Title: Neurospora crassa spe-2 (adenosylmethionine decarboxylase)

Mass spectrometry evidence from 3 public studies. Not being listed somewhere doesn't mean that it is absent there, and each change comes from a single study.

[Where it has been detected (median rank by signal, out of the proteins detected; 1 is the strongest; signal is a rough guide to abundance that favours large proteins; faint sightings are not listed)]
cultured cells: no. 1300 of 3200 (2 studies, 1300 to 1400)
mycelium: no. 1800 of 3600 (1 study)
conidia: no. 1800 of 3600 (1 study)